Title: Zfand6 (AN1-type zinc finger protein 6) in Rattus norvegicus [Q6DGF4]

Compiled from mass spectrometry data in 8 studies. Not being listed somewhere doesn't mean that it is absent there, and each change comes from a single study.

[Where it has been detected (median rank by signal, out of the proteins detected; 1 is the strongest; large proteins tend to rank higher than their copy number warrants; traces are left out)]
* PC12 cells	no. 800 of 3900 (1 study)
* cultured neuronal cells	no. 2200 of 6300 (1 study)
* heart primordium	no. 2800 of 7200 (1 study)
* primitive heart tube	no. 3100 of 7100 (1 study)
* INS-1E cells	no. 4500 of 10000 (1 study)
* testis	no. 3500 of 5600 (1 study)
* neurointermediate lobe of pituitary	no. 4600 of 7000 (1 study)

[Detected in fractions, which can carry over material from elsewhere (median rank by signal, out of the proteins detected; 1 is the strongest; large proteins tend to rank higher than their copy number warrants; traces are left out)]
* INS-1E cells, cytoplasm	no. 2000 of 6800 (1 study)

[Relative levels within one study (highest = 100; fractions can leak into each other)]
* fractions of INS-1E cells: cytoplasm 100, whole 29

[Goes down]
* angiotumoroid (tumor cells plus microvascular fragments) vs microvascular fragment spheroid — angiotumoroids of primary rat breast tumor cells co-cultured with adipose-derived microvascular fragments in low-attachment culture vs spheroids of rat adipose-derived microvascular fragments grown in low-attachment culture — 2.4-fold (n=4)
* ATG5 knockout vs wild type — rat PC12 cells (total cell lysate) — 2-fold (n=3)

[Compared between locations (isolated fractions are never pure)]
* cytoplasm vs total lysate — Rattus norvegicus INS-1E cells — 2.6-fold higher (n=3)
* nucleus vs total lysate — Rattus norvegicus INS-1E cells — quantified only in total (n=3)